# Homo sapiens FCHSD2 (F-BAR and double SH3 domains protein 2)

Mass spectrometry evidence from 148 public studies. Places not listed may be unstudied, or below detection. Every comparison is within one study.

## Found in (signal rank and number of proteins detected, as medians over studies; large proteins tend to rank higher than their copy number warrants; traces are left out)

aortic smooth muscle cells: rank 170 of 5300 (1 study)
OV81.2 cells: rank 460 of 7200 (1 study)
OVCAR-3 cells: rank 580 of 7300 (1 study)
OV231 cells: rank 850 of 7200 (1 study)
KBM-7 cells: rank 1700 of 7500 (1 study)
TEX cells: rank 1700 of 6800 (1 study)
ME-1 cells: rank 1600 of 5800 (1 study)
placenta barrier model: rank 1800 of 7200 (1 study)
RC-K8 cells: rank 1900 of 7800 (1 study)
KG-1a cells: rank 1700 of 6000 (1 study)
OCI-AML5 cells: rank 1800 of 5900 (1 study)
NCI-H929 cells: rank 2400 of 8500 (1 study)
U937 cells: rank 2100 of 6400 (3 studies, 2100 to 2300)
JJN-3 cells: rank 2500 of 8400 (1 study)
iPSC-derived microglia: rank 2300 of 6500 (1 study)
head and neck squamous cell carcinoma tumor: rank 3000 of 9200 (1 study)
HL-60 cells: rank 2500 of 5900 (1 study)
HFFF-TERT fibroblasts (Homo sapiens with human cytomegalovirus): rank 2800 of 7300 (1 study)
osteoblasts: rank 2800 of 7100 (1 study)
fibroblasts: rank 2900 of 7300 (1 study)
fibroblasts (Homo sapiens with Murine respirovirus): rank 2900 of 7300 (1 study)
MM.1S cells: rank 2900 of 7000 (3 studies, 2800 to 3600)
KG-1 cells: rank 2800 of 6000 (1 study)
iPSC-derived cortical neurons: rank 2600 of 4600 (1 study)
T-ALL cells: rank 3200 of 7500 (1 study)
bone marrow mesenchymal stem cells: rank 3200 of 7100 (1 study)
umbilical vein endothelial cells: rank 3000 of 6500 (1 study)
renal proximal tubular epithelial cells (Homo sapiens with BK polyomavirus): rank 3000 of 6400 (1 study)
left atrium: rank 2800 of 5300 (1 study)
renal proximal tubular epithelial cells: rank 3100 of 6400 (1 study)
U1 cells (Homo sapiens with Human immunodeficiency virus 1): rank 3100 of 6400 (1 study)
VL-17A cells: rank 3000 of 6100 (1 study)
Ishikawa cells: rank 3200 of 6800 (1 study)
Kasumi-1 cells: rank 2900 of 5200 (2 studies, 2400 to 3300)
pleura: rank 3000 of 5500 (1 study)
SW1990 cells: rank 3400 of 7000 (1 study)
osteosarcoma cells: rank 3400 of 7100 (1 study)
OCI-Ly1 cells: rank 3700 of 7900 (1 study)
soleus muscle: rank 3200 of 5800 (1 study)
iPSC-derived dopaminergic neurons: rank 4000 of 8800 (1 study)
THP-1 cells: rank 3600 of 7100 (1 study)
PANC-1 cells: rank 4000 of 8600 (1 study)
MOLM-13 cells: rank 2700 of 3800 (1 study)
Ramos cells: rank 3600 of 6700 (2 studies, 2700 to 4400)
HFFF-TERT fibroblasts (Homo sapiens with Vaccinia virus): rank 3600 of 6900 (2 studies, 3500 to 3800)
NALM-6 cells: rank 4000 of 8100 (1 study)
Burkitt lymphoma tumor: rank 3100 of 4900 (1 study)
SK-N-BE(2) cells (Homo sapiens with Human alphaherpesvirus 3): rank 3300 of 5600 (1 study)
HFFF-TERT fibroblasts: rank 3700 of 6900 (2 studies)
iPSC-derived macrophages: rank 3800 of 7200 (2 studies, 3100 to 4500)
TIG-3 cells: rank 3700 of 6700 (1 study)
mesenchymal stem cells: rank 3800 of 6900 (2 studies, 3300 to 4300)
kidney tubular epithelial cells: rank 4400 of 9200 (1 study)
SK-N-BE(2) cells: rank 3400 of 5600 (1 study)
cerebral organoids: rank 3300 of 5300 (2 studies, 1800 to 4800)
CD34+ hematopoietic stem/progenitor cells: rank 3800 of 7000 (1 study)
NB4 cells: rank 3600 of 6000 (1 study)
HEK293T cells: rank 4300 of 8600 (3 studies, 2900 to 6600)
giant cell tumor of bone cells: rank 3900 of 7000 (1 study)
iPSC-derived neural cells: rank 4300 of 8300 (1 study)
pancreatic tumor: rank 4300 of 8200 (2 studies, 4000 to 4500)
cortical organoids: rank 3700 of 6100 (1 study)
foreskin fibroblasts: rank 4500 of 9000 (1 study)
SD-1 cells: rank 3600 of 5700 (1 study)
HFFF-TERT fibroblasts (Homo sapiens with Human betaherpesvirus 5): rank 3800 of 6200 (1 study)
SK-MEL-147 cells: rank 4300 of 8000 (1 study)
Jurkat cells: rank 4200 of 7600 (6 studies, 2100 to 5700)
prefrontal cortex: rank 4500 of 8500 (1 study)
MOLT-4 cells: rank 3400 of 5000 (1 study)
JeKo-1 cells: rank 3700 of 5500 (1 study)
EA.hy926 cells: rank 4400 of 7900 (2 studies, 4300 to 4500)
granulosa cells: rank 3800 of 5700 (1 study)
MV4-11 cells: rank 4200 of 7000 (4 studies, 3700 to 5000)
NCI-H2030 cells: rank 4500 of 7900 (1 study)
lung tumor: rank 4200 of 6800 (2 studies, 3800 to 4600)
pancreatic cancer cells: rank 4000 of 6300 (1 study)
cancer cell lines: rank 4400 of 7300 (1 study)
SET-2 cells: rank 3900 of 5900 (1 study)
NCI-H1975 cells: rank 4600 of 7900 (1 study)
HepG2 cells: rank 4700 of 8200 (7 studies, 3900 to 6100)
dermal microvascular endothelial cells: rank 4200 of 6500 (1 study)
endothelial colony forming cells: rank 4800 of 8300 (1 study)
BJ-5ta cells: rank 4300 of 6400 (1 study)
kidney endothelial cells: rank 5000 of 8500 (1 study)
NB1 cells: rank 5000 of 8300 (2 studies, 3800 to 6100)
LPS141 cells: rank 5000 of 8200 (1 study)
1321N1 cells: rank 5700 of 11000 (1 study)
MDA-MB-468 cells: rank 5700 of 11000 (1 study)
H441 cells: rank 4800 of 7600 (1 study)
COR-L24 cells: rank 5100 of 8500 (1 study)
HCT116 cells: rank 5800 of 11000 (1 study)
BT-549 cells: rank 4800 of 7500 (1 study)
iPSC-derived neuronal cells: rank 4900 of 7600 (1 study)
medulloblastoma: rank 5100 of 8200 (1 study)
embryoid bodies: rank 5300 of 9000 (1 study)
mesangial cells: rank 4700 of 6800 (1 study)
medulloblastoma tumor: rank 5100 of 8300 (1 study)
lymphoma cell lines: rank 5400 of 9100 (1 study)
K562 cells: rank 5100 of 8100 (1 study)
Merkel cell carcinoma xenograft tumor (Homo sapiens with Mus musculus): rank 5800 of 11000 (1 study)
HUVEC: rank 5200 of 8500 (3 studies, 4500 to 5700)
A431 cells: rank 5100 of 7900 (1 study)
lung endothelial cells: rank 5300 of 8500 (1 study)
induced neurons: rank 5400 of 8700 (2 studies, 5300 to 5500)
SH-SY5Y cells: rank 5600 of 9400 (4 studies, 3300 to 6200)
cardiac endothelial cells: rank 5300 of 8400 (1 study)
THP-1 macrophages: rank 4900 of 7100 (1 study)
OPM-2 cells: rank 5300 of 8100 (1 study)
brain endothelial cells: rank 5400 of 8500 (1 study)
aortic endothelial cells: rank 5400 of 8600 (1 study)
BLM cells: rank 5200 of 7700 (1 study)
embryonic stem cells: rank 5600 of 9000 (1 study)
THP-1 macrophages (Homo sapiens with Vaccinia virus): rank 5000 of 7200 (1 study)
mobilized peripheral blood CD34+ cells: rank 5400 of 8300 (1 study)
leukemic stem/progenitor cells: rank 5300 of 7800 (1 study)
liver endothelial cells: rank 5600 of 8400 (1 study)
T-REx-293 cells: rank 5800 of 8900 (1 study)
Huh7 cells: rank 6000 of 9500 (2 studies, 5600 to 6400)
cultured cancer cells: rank 5600 of 8300 (1 study)
blood outgrowth endothelial cells: rank 5600 of 8300 (1 study)
TT cells: rank 5600 of 8100 (1 study)
HEK293 cells: rank 6100 of 9500 (2 studies, 5100 to 7000)
Mast97 cells: rank 6000 of 8700 (1 study)
A375 cells: rank 6200 of 9000 (1 study)
lentoid bodies: rank 6100 of 8700 (1 study)
HT-1080 cells: rank 6100 of 8900 (1 study)
U2OS cells: rank 6200 of 9000 (2 studies, 5400 to 6900)
LS180 cells: rank 7000 of 11000 (1 study)

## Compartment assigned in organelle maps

cytosol, including cytoskeleton: HCC827 cells, MCF7 cells, NCI-H322 cells, U251 cells

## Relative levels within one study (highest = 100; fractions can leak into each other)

haematopoietic and lymphoid cancer cell lines 100, thyroid cancer cells 84, pleura cancer cell lines 75, biliary tract cancer cell lines 74, down to upper aerodigestive tract cancer cell lines 41
HCC1569 cells 100, HCC1187 cells 74, SK-BR-3 cells 69, MCF7 cells 65, down to HCC1954 cells 45
foreskin fibroblasts 100, embryoid bodies 67, embryonic stem cells 55
ME-1 cells 100, KG-1a cells 89, OCI-AML5 cells 78, KG-1 cells 35, down to MOLM-13 cells 2
COG-LL-355h cells 100, MHH-CALL-4 cells 75, CCRF-SB cells 52, COG-LL-394h cells 51, down to SEM cells 23
Jurkat cells 100, HEK293T cells 62, CAL-33 cells 40, SK-N-AS cells 23
SW1990 cells 100, PANC-1 cells 11, MIA PaCa-2 cells 10, HPAC cells 1

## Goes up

primary human CD4 T cells; 100 U interferon-beta vs vehicle at time point 7: 2.7× (n=4)
primary human CD4 T cells; 1000 U interferon-beta vs vehicle at time point 7: 2.4× (n=4)
primary chronic lymphocytic leukemia B cells from peripheral blood of patients, cultured ex vivo; 48 h after BCR stimulation vs before stimulation: 2.1× (n=6)
human hiPSC-derived Ngn2-induced neurons vs human hiPSCs; Ngn2-induced neurons (18 days) vs hiPSCs: 12× (n=2)
H9 human embryonic stem cells differentiating into induced neurons by NGN2 induction; day 4 vs day 0 of neuronal differentiation: 1.4× (n=2)
H9 human embryonic stem cells differentiating into induced neurons by NGN2 induction; day 6 vs day 0 of neuronal differentiation: 1.6× (n=2)
H9 human embryonic stem cells differentiating into induced neurons by NGN2 induction; day 8 vs day 0 of neuronal differentiation: 1.6× (n=2)
H9 human embryonic stem cells differentiating into induced neurons by NGN2 induction; day 10 vs day 0 of neuronal differentiation: 1.9× (n=2)
H9 human embryonic stem cells differentiating into induced neurons by NGN2 induction; day 12 vs day 0 of neuronal differentiation: 1.9× (n=2)
human iPSC-derived cardiomyocytes; day 60 vs day 5 of maturation, cTnC D65A mutant: 5.5× (n=3)
human induced pluripotent stem cells differentiated into keratinocytes in culture; day 17 of differentiation vs day 0: 1.5× (n=5)
human KOLF2.1J iPSCs differentiated into neurons in culture; day 10 of neuronal differentiation vs undifferentiated iPSCs: 2.7× (n=5)
human KOLF2.1J iPSCs differentiated into neurons in culture; day 14 of neuronal differentiation vs undifferentiated iPSCs: 3.7× (n=5)
human KOLF2.1J iPSCs differentiated into neurons in culture; day 21 of neuronal differentiation vs undifferentiated iPSCs: 4.9× (n=5)
human KOLF2.1J iPSCs differentiated into neurons in culture; day 28 of neuronal differentiation vs undifferentiated iPSCs: 4.6× (n=5)
immortalized human KM155C25 skeletal muscle satellite cells; differentiation day 2 (48 h) vs proliferating myoblasts (day -1): 1.3× (n=3)
immortalized human KM155C25 skeletal muscle satellite cells; differentiation day 3 (72 h) vs proliferating myoblasts (day -1): 1.5× (n=3)
immortalized human KM155C25 skeletal muscle satellite cells; differentiation day 4 (96 h) vs proliferating myoblasts (day -1): 1.6× (n=3)
human OCI-Ly8 diffuse large B cell lymphoma cells; DOT1L inhibitor plus EZH2 inhibitor vs DMSO: 1.6× (n=4)
primary human retinal endothelial cells; miR-143 mimic vs scrambled control miRNA: 1.8× (n=4)
tissue-engineered human veins; reconditioning with whole blood vs decellularized: 1.5× (n=15)

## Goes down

human A375 melanoma cells; riboflavin-deficient vs 1 µM riboflavin medium, 144 h: 1.7× (n=5)
human ASC/TERT1 adipose-derived mesenchymal stem cells carrying a control shRNA vector; osteogenic induction for 14 days vs growth medium (day 0), control shRNA cells: 1.6× (n=3)
cultured human cells; covalent PIN1 inhibitor CL41 vs DMSO: 1.3× (n=2)
cultured human cells; covalent PIN1 inhibitor CL71 vs DMSO: 1.3× (n=2)
cultured human cells (FamC set); Torin plus ATR inhibitor vs Torin alone: 1.4× (n=4)
human GSC456 glioblastoma stem cells; YRDC knockdown vs control knockdown, both in high threonine medium: 1.5× (n=4)
human HEK293 wild-type cells; hypoxia (1% O2, 1 week) vs normoxia (21% O2): quantified only in Normoxia (n=3)
human HEK293T cells; MG132 vs DMSO in cysteine-free medium: 1.8× (n=4)
human HFFF-TERT telomerase-immortalised foreskin fibroblasts; MVA infection with cytosine arabinoside (18 h) vs mock-infected: 1.3× (n=2)
human induced pluripotent stem cells 201B7 vs human dermal fibroblasts HDF1388 in culture; iPSC 201B7 vs parental dermal fibroblasts: 2× (n=3)
human monocyte-derived macrophages; metformin vs no metformin, both with IFN-gamma: 2× (n=8)
human PaTu-8988T pancreatic cancer cells; 5 uM brequinar (24 h) vs DMSO: 1.5× (n=3)
human PC-3 prostate cancer cells; β-boswellic acid (50 µM, 48 h) vs untreated: 2.2× (n=3)
human SH-SY5Y neuroblastoma cells; differentiation for 10 days vs undifferentiated, wild type: 1.7× (n=3)
human U251 glioblastoma cells under continuous temozolomide treatment; temozolomide for 6 days vs untreated: 2× (n=5)
human VL-17A cells (HepG2 derivative overexpressing alcohol dehydrogenase and CYP2E1); 100 mM ethanol for 48 h vs untreated: 1.6× (n=5)

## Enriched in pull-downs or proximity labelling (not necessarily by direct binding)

GFP-Trap pull-downs from human HEK293 cells overexpressing EGFP-tagged constructs; EGFP-MAST1 truncation mast27 pull-down vs EGFP alone: quantified only in MAST1 trunc 27 (n=3)
GFP-Trap pull-downs from human HEK293 cells overexpressing EGFP-tagged constructs; EGFP-MAST1 truncation mast116 pull-down vs EGFP alone: quantified only in MAST1 trunc 116 (n=3)
GFP-Trap pull-downs from human HEK293 cells overexpressing EGFP-tagged constructs; EGFP-MAST1 truncation mast168 pull-down vs EGFP alone: quantified only in MAST1 trunc 168 (n=3)
streptavidin pull-downs from human HEK293T cells; miniTurbo-CSNK1G1 (30 min biotin) vs miniTurbo-V5 alone (60 min biotin): quantified only in CK1γ1 bait (n=3)
streptavidin pull-downs from human NB4 promyelocytic leukemia cells differentiated with ATRA for 7 days; BirA-KINDLIN3 vs wild type, both with biotin: quantified only in BirA-KINDLIN3 + biotin (n=3)

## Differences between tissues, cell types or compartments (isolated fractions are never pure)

Homo sapiens CD4+ T cells; membrane/organelle fraction vs cytosol, resting cells: 2.3× lower (n=3)
Homo sapiens; foreskin fibroblasts vs H9 embryonic stem cells: 1.8× higher (n=3)
Homo sapiens; HepG2 cells vs PH5CH hepatocytes: 2.8× higher (n=3)

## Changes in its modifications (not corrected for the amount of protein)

S644 phosphorylation (O94868): human BL-2 Burkitt lymphoma cells; 30 min anti-IgM stimulation vs unstimulated, both with DMSO solvent: 1.7× higher (n=2)
S644 phosphorylation (O94868): human cardiac myocytes (HCM) in culture; 10% serum (10 min) vs untreated: 2× higher (n=4)
S644 phosphorylation (O94868): human DLD-1 cells; 10% serum (10 min) vs untreated: 2.3× higher (n=4)
S644 phosphorylation (O94868): human foreskin fibroblast HFF-1 cells; monkeypox virus infection (24 h) vs mock: quantified only in MPXV 24 h (n=5)
S644 phosphorylation (O94868): human OVCAR5 ovarian cancer cells; cisplatin for 24 h vs untreated, V5 control cells: 1.6× lower (n=4)
S644 phosphorylation (O94868): human OVCAR5 ovarian cancer cells; cisplatin for 24 h vs untreated, V5-CT45 cells: 2.1× lower (n=4)
S644 phosphorylation (O94868): human skin-derived mast cells cultured from skin; SCF (30 min) vs untreated: quantified only in SCF 30 min (n=3)
S644 phosphorylation (O94868): human skin-derived mast cells cultured from foreskin tissue; SCF (30 min) vs untreated: quantified only in SCF 30 min (n=3)
S646 phosphorylation (O94868): human BT-474 cells; 10% serum (10 min) vs untreated: 2.2× higher (n=4)
S646 phosphorylation (O94868): human cardiac myocytes (HCM) in culture; 10% serum (10 min) vs untreated: 1.7× higher (n=4)
S646 phosphorylation (O94868): human DLD-1 cells; 10% serum (10 min) vs untreated: 2.6× higher (n=4)
S646 phosphorylation (O94868): human hepatocellular carcinoma cells, phosphopeptide-enriched; glucagon vs vehicle: 1.8× lower (n=4)
S646 phosphorylation (O94868): human ML-1 cells; 10% serum (10 min) vs untreated: 1.6× higher (n=4)
S646 phosphorylation (O94868): human pluripotent stem cells differentiating into cerebral organoids; 4 days vs 0 min of differentiation: 1.6× higher (n=4)
S664 phosphorylation (O94868): human HepG2 cells; 10% serum (10 min) vs untreated: 260× higher (n=4)
S665 phosphorylation (O94868): human cardiac myocytes (HCM) in culture; 10% serum (10 min) vs untreated: 100× higher (n=4)
S669 phosphorylation (O94868): human cardiac myocytes (HCM) in culture; 10% serum (10 min) vs untreated: 14× higher (n=4)
S669 phosphorylation (O94868): human DLD-1 cells; 10% serum (10 min) vs untreated: 2.2× lower (n=4)
S675 phosphorylation (O94868): human BL-2 Burkitt lymphoma cells; 30 min anti-IgM stimulation vs unstimulated, both with DMSO solvent: 1.5× higher (n=2)
S675 phosphorylation (O94868): human cardiac myocytes (HCM) in culture; 10% serum (10 min) vs untreated: 2.5× higher (n=4)
S675 phosphorylation (O94868): human PANC-1 pancreatic carcinoma cells; vvDD-IL2 vaccinia virus infection vs mock: 2.4× lower (n=4)
Y659 phosphorylation (O94868): human cardiac myocytes (HCM) in culture; 10% serum (10 min) vs untreated: 6.7× lower (n=4)
Y659 phosphorylation (O94868): human SW620 colorectal carcinoma cells; regorafenib, selumetinib, vemurafenib and GDC-0994 combination vs vehicle: 1.8× lower (n=2)
Y677 phosphorylation (O94868): human SW620 colorectal carcinoma cells; regorafenib, selumetinib, vemurafenib and GDC-0994 combination vs vehicle: 2× lower (n=2)
Y677 tyrosine phosphorylation (O94868): human TMD8 B-cell lymphoma cells expressing analog-sensitive CSK-T266G; 3-IB-PP1 (15 min) vs DMSO: 2.3× higher (n=2)